Neurospora crassa hsp80 Heat shock protein 80

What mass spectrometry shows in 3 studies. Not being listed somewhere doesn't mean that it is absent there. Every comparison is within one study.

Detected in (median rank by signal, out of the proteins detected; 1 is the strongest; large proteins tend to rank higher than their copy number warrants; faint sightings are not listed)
- mycelium [no. 9 of 3600 (1 study)]
- conidia [no. 33 of 3600 (1 study)]
- cultured cells [no. 40 of 3200 (2 studies, 38 to 41)]